Histone H2B (H2BC3) in Bos taurus

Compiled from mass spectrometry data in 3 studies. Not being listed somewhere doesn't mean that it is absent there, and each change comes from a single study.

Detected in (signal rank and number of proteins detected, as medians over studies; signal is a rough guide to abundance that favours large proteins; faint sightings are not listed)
• arcuate nucleus — rank 99 of 4300 (1 study)
• cerebral cortex — rank 660 of 1200 (1 study)

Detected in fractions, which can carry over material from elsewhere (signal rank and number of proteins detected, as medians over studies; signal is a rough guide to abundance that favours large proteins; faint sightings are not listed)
• BL20 cells, extracellular vesicles (Bos taurus with Theileria annulata) — rank 160 of 810 (1 study)